# thiC – Phosphomethylpyrimidine synthase, Acinetobacter baumannii

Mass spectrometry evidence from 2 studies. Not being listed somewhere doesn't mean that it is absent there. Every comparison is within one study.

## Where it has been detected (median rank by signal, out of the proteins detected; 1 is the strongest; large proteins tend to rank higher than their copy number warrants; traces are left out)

* cultured cells	no. 1500 of 2300 (1 study)

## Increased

* whole-cell lysates of Acinetobacter baumannii AB5075 grown in LB; surA skp degP triple knockout vs wild type: quantified only in triple knockout (n=3)

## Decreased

* Acinetobacter baumannii ATCC 19606 cells; xanthocillin X-resistant mutants vs wild type: 4x (n=4)